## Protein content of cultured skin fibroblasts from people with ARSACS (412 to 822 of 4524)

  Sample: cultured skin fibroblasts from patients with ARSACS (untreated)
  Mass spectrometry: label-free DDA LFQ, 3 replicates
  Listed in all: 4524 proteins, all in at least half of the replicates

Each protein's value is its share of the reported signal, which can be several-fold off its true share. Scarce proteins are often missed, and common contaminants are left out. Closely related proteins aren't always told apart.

rank,symbol,protein id,description,abundance (%)
412,STIP1,P31948,Stress-induced-phosphoprotein 1,0.05
413,CS,O75390,"Citrate synthase, mitochondrial",0.05
414,SUMO4,Q6EEV6,Small ubiquitin-related modifier 4,0.05
415,HDGF,P51858,Hepatoma-derived growth factor,0.049
416,MYL1/MYL3,P05976,"Myosin light chain 1/3, skeletal muscle isoform",0.049
417,XRCC6,P12956,X-ray repair cross-complementing protein 6,0.049
418,H1-5,P16401,Histone H1.5,0.049
419,EIF4E,P06730,Eukaryotic translation initiation factor 4E,0.049
420,RPS15,P62841,Small ribosomal subunit protein uS19,0.049
421,GFPT1,Q06210,Glutamine--fructose-6-phosphate aminotransferase [isomerizing] 1,0.049
422,RANBP1,P43487,Ran-specific GTPase-activating protein,0.049
423,HDLBP,Q00341,Vigilin,0.048
424,LMAN2,Q12907,Vesicular integral-membrane protein VIP36,0.048
425,LAMP2,P13473,Lysosome-associated membrane glycoprotein 2,0.048
426,SCP2,P22307,Sterol carrier protein 2,0.048
427,S100A16,Q96FQ6,Protein S100-A16,0.048
428,ARL6IP5,O75915,PRA1 family protein 3,0.048
429,ALYREF,Q86V81,THO complex subunit 4,0.048
430,DARS1,P14868,"Aspartate--tRNA ligase, cytoplasmic",0.048
431,MCFD2,Q8NI22,Multiple coagulation factor deficiency protein 2,0.048
432,PPP2CA,P67775,Serine/threonine-protein phosphatase 2A catalytic subunit alpha isoform,0.048
433,COPA,P53621,Coatomer subunit alpha,0.047
434,RAB14,P61106,Ras-related protein Rab-14,0.047
435,LRRC15,Q8TF66,Leucine-rich repeat-containing protein 15,0.047
436,RPS12,P25398,Small ribosomal subunit protein eS12,0.047
437,TUBA1C,Q9BQE3,Tubulin alpha-1C chain,0.047
438,ANXA4,P09525,Annexin A4,0.047
439,SEPTIN9,Q9UHD8,Septin-9,0.047
440,PSMA6,P60900,Proteasome subunit alpha type-6,0.046
441,GNB1,P62873,Guanine nucleotide-binding protein G(I)/G(S)/G(T) subunit beta-1,0.046
442,XRCC5,P13010,X-ray repair cross-complementing protein 5,0.046
443,AK1,P00568,Adenylate kinase isoenzyme 1,0.046
444,ERH,P84090,Enhancer of rudimentary homolog,0.046
445,PSMB2,P49721,Proteasome subunit beta type-2,0.046
446,ANP32A,P39687,Acidic leucine-rich nuclear phosphoprotein 32 family member A,0.046
447,KIF5C,O60282,Kinesin heavy chain isoform 5C,0.046
448,RPL35,P42766,Large ribosomal subunit protein uL29,0.046
449,RPL13A,P40429,Large ribosomal subunit protein uL13,0.046
450,COPB2,P35606,Coatomer subunit beta',0.045
451,DPYSL3,Q14195,Dihydropyrimidinase-related protein 3,0.045
452,AP2A1,O95782,AP-2 complex subunit alpha-1,0.045
453,HADHA,P40939,"Trifunctional enzyme subunit alpha, mitochondrial",0.045
454,NPEPPS,P55786,Puromycin-sensitive aminopeptidase,0.045
455,SEC61B,P60468,Protein transport protein Sec61 subunit beta,0.045
456,IPO5,O00410,Importin-5,0.045
457,PFKP,Q01813,"ATP-dependent 6-phosphofructokinase, platelet type",0.045
458,DDX3X,O00571,ATP-dependent RNA helicase DDX3X,0.045
459,TCP1,P17987,T-complex protein 1 subunit alpha,0.045
460,POLR2A,P24928,DNA-directed RNA polymerase II subunit RPB1,0.045
461,KPNB1,Q14974,Importin subunit beta-1,0.045
462,ARHGAP1,Q07960,Rho GTPase-activating protein 1,0.044
463,CCT5,P48643,T-complex protein 1 subunit epsilon,0.044
464,RPL30,P62888,Large ribosomal subunit protein eL30,0.044
465,SEC13,P55735,Protein SEC13 homolog,0.044
466,EIF6,P56537,Eukaryotic translation initiation factor 6,0.044
467,HNRNPM,P52272,Heterogeneous nuclear ribonucleoprotein M,0.043
468,PSMD2,Q13200,26S proteasome non-ATPase regulatory subunit 2,0.043
469,TPD52L2,O43399,Tumor protein D54,0.043
470,PRKDC,P78527,DNA-dependent protein kinase catalytic subunit,0.043
471,ELOB,Q15370,Elongin-B,0.043
472,DLST,P36957,"Dihydrolipoyllysine-residue succinyltransferase component of 2-oxoglutarate dehydrogenase complex, mitochondrial",0.043
473,HSPA4,P34932,Heat shock 70 kDa protein 4,0.043
474,PGRMC2,O15173,Membrane-associated progesterone receptor component 2,0.043
475,ACADVL,P49748,"Very long-chain specific acyl-CoA dehydrogenase, mitochondrial",0.042
476,PLP2,Q04941,Proteolipid protein 2,0.042
477,ARPC3,O15145,Actin-related protein 2/3 complex subunit 3,0.042
478,HEXB,P07686,Beta-hexosaminidase subunit beta,0.042
479,PSMA2,P25787,Proteasome subunit alpha type-2,0.042
480,ATOX1,O00244,Copper transport protein ATOX1,0.042
481,RTN3,O95197,Reticulon-3,0.041
482,HSPE1,P61604,"10 kDa heat shock protein, mitochondrial",0.041
483,HK1,P19367,Hexokinase-1,0.041
484,RAB2A,P61019,Ras-related protein Rab-2A,0.041
485,MAP1B,P46821,Microtubule-associated protein 1B,0.041
486,EMP3,P54852,Epithelial membrane protein 3,0.041
487,RAB10,P61026,Ras-related protein Rab-10,0.041
488,RSU1,Q15404,Ras suppressor protein 1,0.041
489,EZR,P15311,Ezrin,0.041
490,IDH2,P48735,"Isocitrate dehydrogenase [NADP], mitochondrial",0.041
491,ERGIC1,Q969X5,Endoplasmic reticulum-Golgi intermediate compartment protein 1,0.041
492,GNAI2,P04899,Guanine nucleotide-binding protein G(i) subunit alpha-2,0.041
493,P4HA1,P13674,Prolyl 4-hydroxylase subunit alpha-1,0.041
494,DCTN2,Q13561,Dynactin subunit 2,0.041
495,HEBP1,Q9NRV9,Heme-binding protein 1,0.04
496,CD81,P60033,CD81 antigen,0.04
497,LARP1,Q6PKG0,La-related protein 1,0.04
498,TMED9,Q9BVK6,Transmembrane emp24 domain-containing protein 9,0.04
499,RAB11B/RAB11A,Q15907,Ras-related protein Rab-11B,0.04
500,WARS1,P23381,"Tryptophan--tRNA ligase, cytoplasmic",0.04
501,FASN,P49327,Fatty acid synthase,0.04
502,AHNAK2,Q8IVF2,Protein AHNAK2,0.04
503,COL6A3,P12111,Collagen alpha-3(VI) chain,0.039
504,FBLL1,A6NHQ2,RNA 2'-O-methyltransferase FBLL1,0.039
505,UQCC1,Q9NVA1,Ubiquinol-cytochrome c reductase complex assembly factor 1,0.039
506,ARL8B,Q9NVJ2,ADP-ribosylation factor-like protein 8B,0.039
507,MYO1C,O00159,Unconventional myosin-Ic,0.039
508,PPP1CB,P62140,Serine/threonine-protein phosphatase PP1-beta catalytic subunit,0.039
509,UBE2V1,Q13404,Ubiquitin-conjugating enzyme E2 variant 1,0.039
510,LAP3,P28838,Cytosol aminopeptidase,0.039
511,EIF4G1,Q04637,Eukaryotic translation initiation factor 4 gamma 1,0.039
512,SPTAN1,Q13813,"Spectrin alpha chain, non-erythrocytic 1",0.038
513,SAR1A,Q9NR31,Small COPII coat GTPase SAR1A,0.038
514,CLIP2,Q9UDT6,CAP-Gly domain-containing linker protein 2,0.038
515,ATP5PB,P24539,"ATP synthase peripheral stalk subunit b, mitochondrial",0.038
516,PRPS1,P60891,Ribose-phosphate pyrophosphokinase 1,0.038
517,FUS,P35637,RNA-binding protein FUS,0.038
518,NPTN,Q9Y639,Neuroplastin,0.038
519,VAMP3,Q15836,Vesicle-associated membrane protein 3,0.038
520,ASPH,Q12797,Aspartyl/asparaginyl beta-hydroxylase,0.038
521,GLO1,Q04760,Lactoylglutathione lyase,0.038
522,GLUD1/GLUD2,P00367,"Glutamate dehydrogenase 1, mitochondrial",0.038
523,EPRS1,P07814,Bifunctional glutamate/proline--tRNA ligase,0.038
524,GNG12,Q9UBI6,Guanine nucleotide-binding protein G(I)/G(S)/G(O) subunit gamma-12,0.038
525,SARS1,P49591,"Serine--tRNA ligase, cytoplasmic",0.038
526,DDX5,P17844,Probable ATP-dependent RNA helicase DDX5,0.038
527,RPL28,P46779,Large ribosomal subunit protein eL28,0.038
528,RPL35A,P18077,Large ribosomal subunit protein eL33,0.038
529,YWHAH,Q04917,14-3-3 protein eta,0.037
530,PSME1,Q06323,Proteasome activator complex subunit 1,0.037
531,MX1,P20591,Interferon-induced GTP-binding protein Mx1,0.037
532,ILF3,Q12906,Interleukin enhancer-binding factor 3,0.037
533,IFITM3/IFITM2/IFITM1,Q01628,Interferon-induced transmembrane protein 3,0.037
534,GYS1,P13807,"Glycogen [starch] synthase, muscle",0.037
535,MANF,P55145,Mesencephalic astrocyte-derived neurotrophic factor,0.037
536,RPS10,A0A1W2PQS6,,0.037
537,CAV2,P51636,Caveolin-2,0.037
538,ANXA11,P50995,Annexin A11,0.037
539,MAT2A,P31153,S-adenosylmethionine synthase isoform type-2,0.037
540,PDCD6IP,Q8WUM4,Programmed cell death 6-interacting protein,0.037
541,TMED10,P49755,Transmembrane emp24 domain-containing protein 10,0.037
542,PSMC1,P62191,26S proteasome regulatory subunit 4,0.037
543,CAPRIN1,Q14444,Caprin-1,0.037
544,TMED2,Q15363,Transmembrane emp24 domain-containing protein 2,0.037
545,PAFAH1B1,P43034,Platelet-activating factor acetylhydrolase IB subunit beta,0.037
546,ATIC,P31939,Bifunctional purine biosynthesis protein ATIC,0.037
547,CRIP2,P52943,Cysteine-rich protein 2,0.036
548,MT-CO2,P00403,Cytochrome c oxidase subunit 2,0.036
549,PGLS,O95336,6-phosphogluconolactonase,0.036
550,MACROH2A1,O75367,Core histone macro-H2A.1,0.036
551,FLII,Q13045,Protein flightless-1 homolog,0.036
552,PSMA1,P25786,Proteasome subunit alpha type-1,0.036
553,ST13/ST13P5/ST13P4,P50502,Hsc70-interacting protein,0.036
554,SSR1,P43307,Translocon-associated protein subunit alpha,0.036
555,COX5A,P20674,"Cytochrome c oxidase subunit 5A, mitochondrial",0.036
556,PHB1,P35232,Prohibitin 1,0.036
557,PPA1,Q15181,Inorganic pyrophosphatase,0.036
558,SH3BGRL,O75368,Adapter SH3BGRL,0.036
559,RPL36AL/RPL36A,Q969Q0,Ribosomal protein eL42-like,0.036
560,EIF3B,P55884,Eukaryotic translation initiation factor 3 subunit B,0.036
561,EHD1,Q9H4M9,EH domain-containing protein 1,0.036
562,ATP5F1D,P30049,"ATP synthase F(1) complex subunit delta, mitochondrial",0.036
563,COL6A2,P12110,Collagen alpha-2(VI) chain,0.036
564,HADHB,P55084,"Trifunctional enzyme subunit beta, mitochondrial",0.036
565,GRHPR,Q9UBQ7,Glyoxylate reductase/hydroxypyruvate reductase,0.036
566,COPE,O14579,Coatomer subunit epsilon,0.036
567,RAC1/RAC3,P63000,Ras-related C3 botulinum toxin substrate 1,0.035
568,COPG1,Q9Y678,Coatomer subunit gamma-1,0.035
569,CARM1,Q86X55,Histone-arginine methyltransferase CARM1,0.035
570,UBE2I,P63279,SUMO-conjugating enzyme UBC9,0.035
571,ESD,P10768,S-formylglutathione hydrolase,0.035
572,SRSF1,Q07955,Serine/arginine-rich splicing factor 1,0.035
573,BTF3,P20290,Transcription factor BTF3,0.035
574,RPL34,P49207,Large ribosomal subunit protein eL34,0.035
575,CRABP2,P29373,Cellular retinoic acid-binding protein 2,0.035
576,LPXN,O60711,Leupaxin,0.035
577,PSMB1,P20618,Proteasome subunit beta type-1,0.035
578,OAT,P04181,"Ornithine aminotransferase, mitochondrial",0.034
579,YKT6,O15498,Synaptobrevin homolog YKT6,0.034
580,ELOC,Q15369,Elongin-C,0.034
581,ESYT1,Q9BSJ8,Extended synaptotagmin-1,0.034
582,IKBIP,Q70UQ0,Inhibitor of nuclear factor kappa-B kinase-interacting protein,0.034
583,HNRNPUL2,Q1KMD3,Heterogeneous nuclear ribonucleoprotein U-like protein 2,0.034
584,PSMC3,P17980,26S proteasome regulatory subunit 6A,0.034
585,EIF3D,O15371,Eukaryotic translation initiation factor 3 subunit D,0.034
586,CYB5B,O43169,Cytochrome b5 type B,0.034
587,PHB2,Q99623,Prohibitin-2,0.034
588,STRAP,Q9Y3F4,Serine-threonine kinase receptor-associated protein,0.034
589,ABHD14B,Q96IU4,Putative protein-lysine deacylase ABHD14B,0.034
590,CACYBP,Q9HB71,Calcyclin-binding protein,0.034
591,RUVBL1,Q9Y265,RuvB-like 1,0.034
592,NAPA,P54920,Alpha-soluble NSF attachment protein,0.034
593,EIF3F,O00303,Eukaryotic translation initiation factor 3 subunit F,0.034
594,PSMB4,P28070,Proteasome subunit beta type-4,0.034
595,BST2,Q10589,Bone marrow stromal antigen 2,0.034
596,LMO7,Q8WWI1,LIM domain only protein 7,0.033
597,IPO7,O95373,Importin-7,0.033
598,NONO,Q15233,Non-POU domain-containing octamer-binding protein,0.033
599,IFIT3,O14879,Interferon-induced protein with tetratricopeptide repeats 3,0.033
600,MXRA7,P84157,Matrix-remodeling-associated protein 7,0.033
601,CSE1L,P55060,Exportin-2,0.033
602,PDLIM7,Q9NR12,PDZ and LIM domain protein 7,0.033
603,SPTBN1,Q01082,"Spectrin beta chain, non-erythrocytic 1",0.033
604,CPNE3,O75131,Copine-3,0.033
605,PSME2,Q9UL46,Proteasome activator complex subunit 2,0.033
606,COX4I1,P13073,"Cytochrome c oxidase subunit 4 isoform 1, mitochondrial",0.033
607,SLC25A5,P05141,ADP/ATP translocase 2,0.033
608,LMNB2,Q03252,Lamin-B2,0.033
609,GPX1,P07203,Glutathione peroxidase 1,0.033
610,EIF3A,Q14152,Eukaryotic translation initiation factor 3 subunit A,0.033
611,EWSR1,Q01844,RNA-binding protein EWS,0.033
612,FDPS,P14324,Farnesyl pyrophosphate synthase,0.033
613,AHCY,P23526,Adenosylhomocysteinase,0.032
614,UBQLN1,Q9UMX0,Ubiquilin-1,0.032
615,BCAP31,P51572,B-cell receptor-associated protein 31,0.032
616,H2AX/H2AC1/H2AJ,P16104,Histone H2AX,0.032
617,PNP,P00491,Purine nucleoside phosphorylase,0.032
618,SEC23A,Q15436,Protein transport protein Sec23A,0.032
619,GSPT1,P15170,Eukaryotic peptide chain release factor GTP-binding subunit ERF3A,0.032
620,FABP5,Q01469,Fatty acid-binding protein 5,0.032
621,PRKAR1A,P10644,cAMP-dependent protein kinase type I-alpha regulatory subunit,0.032
622,HNRNPDL,O14979,Heterogeneous nuclear ribonucleoprotein D-like,0.032
623,EIF2S1,P05198,Eukaryotic translation initiation factor 2 subunit 1,0.032
624,CTSA,P10619,Lysosomal protective protein,0.032
625,EIF4A2,Q14240,Eukaryotic initiation factor 4A-II,0.031
626,HUWE1,Q7Z6Z7,E3 ubiquitin-protein ligase HUWE1,0.031
627,TFG,Q92734,Protein TFG,0.031
628,DYNC1I2,Q13409,Cytoplasmic dynein 1 intermediate chain 2,0.031
629,NES,P48681,Nestin,0.031
630,JPT1,Q9UK76,Jupiter microtubule associated homolog 1,0.031
631,PTGS1,P23219,Prostaglandin G/H synthase 1,0.031
632,SKP1,P63208,S-phase kinase-associated protein 1,0.031
633,NAGK,Q9UJ70,N-acetyl-D-glucosamine kinase,0.031
634,EIF3C/EIF3CL,Q99613,Eukaryotic translation initiation factor 3 subunit C,0.031
635,C1QBP,Q07021,"Complement component 1 Q subcomponent-binding protein, mitochondrial",0.031
636,SNRPD2,P62316,Small nuclear ribonucleoprotein Sm D2,0.031
637,MAPRE1,Q15691,Microtubule-associated protein RP/EB family member 1,0.031
638,CARHSP1,Q9Y2V2,Calcium-regulated heat-stable protein 1,0.031
639,ATP6V1A,P38606,V-type proton ATPase catalytic subunit A,0.031
640,HYOU1,Q9Y4L1,Hypoxia up-regulated protein 1,0.031
641,ITPA,Q9BY32,Inosine triphosphate pyrophosphatase,0.03
642,SEC22B,O75396,Vesicle-trafficking protein SEC22b,0.03
643,HNRNPAB,Q99729,Heterogeneous nuclear ribonucleoprotein A/B,0.03
644,RTCB,Q9Y3I0,RNA-splicing ligase RtcB homolog,0.03
645,HSPH1,Q92598,Heat shock protein 105 kDa,0.03
646,DDX17,Q92841,Probable ATP-dependent RNA helicase DDX17,0.03
647,ERP29,P30040,Endoplasmic reticulum resident protein 29,0.03
648,PARVA,Q9NVD7,Alpha-parvin,0.03
649,UBE2K,P61086,Ubiquitin-conjugating enzyme E2 K,0.03
650,ATP1A1,P05023,Sodium/potassium-transporting ATPase subunit alpha-1,0.03
651,UAP1,Q16222,UDP-N-acetylhexosamine pyrophosphorylase,0.03
652,CYCS,P99999,Cytochrome c,0.03
653,RPL29,P47914,Large ribosomal subunit protein eL29,0.03
654,HMGA1,P17096,High mobility group protein HMG-I/HMG-Y,0.03
655,RAD23B,P54727,UV excision repair protein RAD23 homolog B,0.03
656,PA2G4,Q9UQ80,Proliferation-associated protein 2G4,0.03
657,TWF2,Q6IBS0,Twinfilin-2,0.03
658,EIF2S3/EIF2S3B,P41091,Eukaryotic translation initiation factor 2 subunit 3,0.03
659,CBR3,O75828,Carbonyl reductase [NADPH] 3,0.03
660,NARS1,O43776,"Asparagine--tRNA ligase, cytoplasmic",0.03
661,CDV3,Q9UKY7,Protein CDV3 homolog,0.03
662,DDX1,Q92499,ATP-dependent RNA helicase DDX1,0.03
663,SNX3,O60493,Sorting nexin-3,0.03
664,PSMD1,Q99460,26S proteasome non-ATPase regulatory subunit 1,0.03
665,UBAP2L,Q14157,Ubiquitin-associated protein 2-like,0.03
666,ZW10,O43264,Centromere/kinetochore protein zw10 homolog,0.03
667,GOT2,P00505,"Aspartate aminotransferase, mitochondrial",0.029
668,CROCC,Q5TZA2,Rootletin,0.029
669,NDRG1,Q92597,Protein NDRG1,0.029
670,GNS,P15586,N-acetylglucosamine-6-sulfatase,0.029
671,NNMT,P40261,Nicotinamide N-methyltransferase,0.029
672,PSMD13,Q9UNM6,26S proteasome non-ATPase regulatory subunit 13,0.029
673,MATR3,P43243,Matrin-3,0.029
674,IDH1,O75874,Isocitrate dehydrogenase [NADP] cytoplasmic,0.029
675,PALM2AKAP2,Q9Y2D5,PALM2-AKAP2 fusion protein,0.029
676,EIF3I,Q13347,Eukaryotic translation initiation factor 3 subunit I,0.029
677,MAP1LC3B/MAP1LC3B2,Q9GZQ8,Microtubule-associated protein 1 light chain 3 beta,0.029
678,MRC2,Q9UBG0,C-type mannose receptor 2,0.029
679,RAB3B,P20337,Ras-related protein Rab-3B,0.029
680,SPCS2,Q15005,Signal peptidase complex subunit 2,0.029
681,PDLIM1,O00151,PDZ and LIM domain protein 1,0.029
682,PLOD1,Q02809,"Procollagen-lysine,2-oxoglutarate 5-dioxygenase 1",0.029
683,SRSF6,Q13247,Serine/arginine-rich splicing factor 6,0.029
684,DBNL,Q9UJU6,Drebrin-like protein,0.029
685,DAD1,P61803,Dolichyl-diphosphooligosaccharide--protein glycosyltransferase subunit DAD1,0.028
686,TMEM43,Q9BTV4,Transmembrane protein 43,0.028
687,CAMK2D,Q13557,Calcium/calmodulin-dependent protein kinase type II subunit delta,0.028
688,AHSA1,O95433,Activator of 90 kDa heat shock protein ATPase homolog 1,0.028
689,ILK,Q13418,Scaffold protein ILK,0.028
690,ANP32B,Q92688,Acidic leucine-rich nuclear phosphoprotein 32 family member B,0.028
691,LAMTOR5,O43504,Ragulator complex protein LAMTOR5,0.028
692,ATP2A2,P16615,Sarcoplasmic/endoplasmic reticulum calcium ATPase 2,0.028
693,STT3A,P46977,Dolichyl-diphosphooligosaccharide--protein glycosyltransferase subunit STT3A,0.028
694,ITGA3,P26006,Integrin alpha-3,0.028
695,PSMA4,P25789,Proteasome subunit alpha type-4,0.028
696,PSMD11,O00231,26S proteasome non-ATPase regulatory subunit 11,0.028
697,PRMT1,Q99873,Protein arginine N-methyltransferase 1,0.028
698,KHSRP,Q92945,Far upstream element-binding protein 2,0.028
699,CTNNA1,P35221,Catenin alpha-1,0.028
700,RALA,P11233,Ras-related protein Ral-A,0.027
701,CTPS1,P17812,CTP synthase 1,0.027
702,TSPO,P30536,Translocator protein,0.027
703,MTHFD1,P11586,"C-1-tetrahydrofolate synthase, cytoplasmic",0.027
704,DHX9,Q08211,ATP-dependent RNA helicase A,0.027
705,SSR3,Q9UNL2,Translocon-associated protein subunit gamma,0.027
706,RARS1,P54136,"Arginine--tRNA ligase, cytoplasmic",0.027
707,MGST3,O14880,"Glutathione S-transferase 3, mitochondrial",0.027
708,SBDS,Q9Y3A5,Ribosome maturation protein SBDS,0.027
709,SEC61A1,P61619,Protein transport protein Sec61 subunit alpha isoform 1,0.027
710,PSMD6,Q15008,26S proteasome non-ATPase regulatory subunit 6,0.027
711,RECQL,P46063,ATP-dependent DNA helicase Q1,0.027
712,EPHX1,P07099,Epoxide hydrolase 1,0.027
713,BTF3L4,Q96K17,Transcription factor BTF3 homolog 4,0.027
714,TARS1,P26639,"Threonine--tRNA ligase 1, cytoplasmic",0.027
715,BRWD1,Q9NSI6,Bromodomain and WD repeat-containing protein 1,0.027
716,CRIP1,P50238,Cysteine-rich protein 1,0.027
717,PSMB5,P28074,Proteasome subunit beta type-5,0.027
718,MAPK1,P28482,Mitogen-activated protein kinase 1,0.027
719,PTMA,P06454,Prothymosin alpha,0.027
720,HNRNPA0,Q13151,Heterogeneous nuclear ribonucleoprotein A0,0.027
721,PODXL,O00592,Podocalyxin,0.027
722,FHL2,Q14192,Four and a half LIM domains protein 2,0.027
723,G3BP2,Q9UN86,Ras GTPase-activating protein-binding protein 2,0.027
724,LPP,Q93052,Lipoma-preferred partner,0.027
725,EIF3K,Q9UBQ5,Eukaryotic translation initiation factor 3 subunit K,0.027
726,AKAP9,Q99996,A-kinase anchor protein 9,0.027
727,MAGOH/MAGOHB,P61326,Protein mago nashi homolog,0.026
728,IMMT,Q16891,MICOS complex subunit MIC60,0.026
729,KPNA1,P52294,Importin subunit alpha-5,0.026
730,NCLN,Q969V3,BOS complex subunit NCLN,0.026
731,PSMB6,P28072,Proteasome subunit beta type-6,0.026
732,BOLA2,Q9H3K6,BolA-like protein 2,0.026
733,RFC2,P35250,Replication factor C subunit 2,0.026
734,ALDOC,P09972,Fructose-bisphosphate aldolase C,0.026
735,EIF3E,P60228,Eukaryotic translation initiation factor 3 subunit E,0.026
736,NAMPT,P43490,Nicotinamide phosphoribosyltransferase,0.026
737,TNPO1,Q92973,Transportin-1,0.026
738,SRSF2,Q01130,Serine/arginine-rich splicing factor 2,0.026
739,EPPK1,P58107,Epiplakin,0.026
740,CLTB,P09497,Clathrin light chain B,0.026
741,CCN2,P29279,CCN family member 2,0.026
742,PSMC6,P62333,26S proteasome regulatory subunit 10B,0.026
743,DNAJA1,P31689,DnaJ homolog subfamily A member 1,0.026
744,ARCN1,P48444,Coatomer subunit delta,0.026
745,CAND1,Q86VP6,Cullin-associated NEDD8-dissociated protein 1,0.026
746,TSN,Q15631,Translin,0.026
747,PFKL,P17858,"ATP-dependent 6-phosphofructokinase, liver type",0.026
748,PCMT1,P22061,Protein-L-isoaspartate(D-aspartate) O-methyltransferase,0.026
749,ARHGAP31,Q2M1Z3,Rho GTPase-activating protein 31,0.026
750,ANXA7,P20073,Annexin A7,0.026
751,ATP6V1B2,P21281,"V-type proton ATPase subunit B, brain isoform",0.026
752,GDI1,P31150,Rab GDP dissociation inhibitor alpha,0.026
753,STK10,O94804,Serine/threonine-protein kinase 10,0.026
754,PHPT1,Q9NRX4,14 kDa phosphohistidine phosphatase,0.026
755,PFN2,P35080,Profilin-2,0.025
756,RBMX/RBMXL1,P38159,"RNA-binding motif protein, X chromosome",0.025
757,PYGB,P11216,"Glycogen phosphorylase, brain form",0.025
758,TBCA,O75347,Tubulin-specific chaperone A,0.025
759,ATP2B4,P23634,Plasma membrane calcium-transporting ATPase 4,0.025
760,FTH1,P02794,Ferritin heavy chain,0.025
761,ERP44,Q9BS26,Endoplasmic reticulum resident protein 44,0.025
762,RAP1GDS1,P52306,Rap1 GTPase-GDP dissociation stimulator 1,0.025
763,GBA1,P04062,Lysosomal acid glucosylceramidase,0.025
764,ACO2,Q99798,"Aconitate hydratase, mitochondrial",0.025
765,TMOD3,Q9NYL9,Tropomodulin-3,0.025
766,LRPAP1,P30533,Alpha-2-macroglobulin receptor-associated protein,0.025
767,PICALM,Q13492,Phosphatidylinositol-binding clathrin assembly protein,0.025
768,EIF3L,Q9Y262,Eukaryotic translation initiation factor 3 subunit L,0.025
769,VARS1,P26640,Valine--tRNA ligase,0.025
770,MYH10,P35580,Myosin-10,0.025
771,SEC24D,O94855,Protein transport protein Sec24D,0.025
772,USP5,P45974,Ubiquitin carboxyl-terminal hydrolase 5,0.025
773,HARS1,P12081,"Histidine--tRNA ligase, cytoplasmic",0.025
774,NDUFA4,O00483,Cytochrome c oxidase subunit NDUFA4,0.025
775,P3H1,Q32P28,Prolyl 3-hydroxylase 1,0.024
776,DCTN1,Q14203,Dynactin subunit 1,0.024
777,AK2,P54819,"Adenylate kinase 2, mitochondrial",0.024
778,CRYBG3,Q68DQ2,Very large A-kinase anchor protein,0.024
779,SNRPD3,P62318,Small nuclear ribonucleoprotein Sm D3,0.024
780,YARS1,P54577,"Tyrosine--tRNA ligase, cytoplasmic",0.024
781,PPP1CA,P62136,Serine/threonine-protein phosphatase PP1-alpha catalytic subunit,0.024
782,HLA-B,P01889,"HLA class I histocompatibility antigen, B alpha chain",0.024
783,MGST1,P10620,Microsomal glutathione S-transferase 1,0.024
784,PDAP1,Q13442,28 kDa heat- and acid-stable phosphoprotein,0.024
785,PGM3,O95394,Phosphoacetylglucosamine mutase,0.024
786,FAM114A1,Q8IWE2,Protein NOXP20,0.024
787,FH,P07954,"Fumarate hydratase, mitochondrial",0.024
788,ATP5MF,P56134,"ATP synthase F(0) complex subunit f, mitochondrial",0.024
789,EDF1,O60869,Endothelial differentiation-related factor 1,0.024
790,YBX3,P16989,Y-box-binding protein 3,0.024
791,QARS1,P47897,Glutamine--tRNA ligase,0.024
792,HMGB2,P26583,High mobility group protein B2,0.024
793,UQCRC2,P22695,"Cytochrome b-c1 complex subunit 2, mitochondrial",0.024
794,SERPINE1,P05121,Plasminogen activator inhibitor 1,0.024
795,PXN,P49023,Paxillin,0.024
796,PALLD,Q8WX93,Palladin,0.024
797,ZC3H15,Q8WU90,Zinc finger CCCH domain-containing protein 15,0.024
798,PHGDH,O43175,D-3-phosphoglycerate dehydrogenase,0.024
799,INF2,Q27J81,Inverted formin-2,0.024
800,KIF5B,P33176,Kinesin-1 heavy chain,0.024
801,OTUB1,Q96FW1,Ubiquitin thioesterase OTUB1,0.024
802,MTDH,Q86UE4,Protein LYRIC,0.024
803,SLC16A3,O15427,Monocarboxylate transporter 4,0.024
804,KPNA4,O00629,Importin subunit alpha-3,0.024
805,CPPED1,Q9BRF8,Serine/threonine-protein phosphatase CPPED1,0.024
806,VAPB,O95292,Vesicle-associated membrane protein-associated protein B/C,0.024
807,AIMP1,Q12904,Aminoacyl tRNA synthase complex-interacting multifunctional protein 1,0.024
808,HSD17B4,P51659,Peroxisomal multifunctional enzyme type 2,0.023
809,DNMT1,P26358,DNA (cytosine-5)-methyltransferase 1,0.023
810,ATP5PO,P48047,"ATP synthase peripheral stalk subunit OSCP, mitochondrial",0.023
811,PSMC2,P35998,26S proteasome regulatory subunit 7,0.023
812,ATP5PF,P18859,"ATP synthase peripheral stalk subunit F6, mitochondrial",0.023
813,IARS1,P41252,"Isoleucine--tRNA ligase, cytoplasmic",0.023
814,SNX1,Q13596,Sorting nexin-1,0.023
815,ARPC5L,Q9BPX5,Actin-related protein 2/3 complex subunit 5-like protein,0.023
816,PSMC5,P62195,26S proteasome regulatory subunit 8,0.023
817,ABRACL,Q9P1F3,Costars family protein ABRACL,0.023
818,PLOD2,O00469,"Procollagen-lysine,2-oxoglutarate 5-dioxygenase 2",0.023
819,ATP5F1C,P36542,"ATP synthase F(1) complex subunit gamma, mitochondrial",0.023
820,CAST,P20810,Calpastatin,0.023
821,SFXN3,Q9BWM7,Sideroflexin-3,0.023
822,GLB1,P16278,Beta-galactosidase,0.023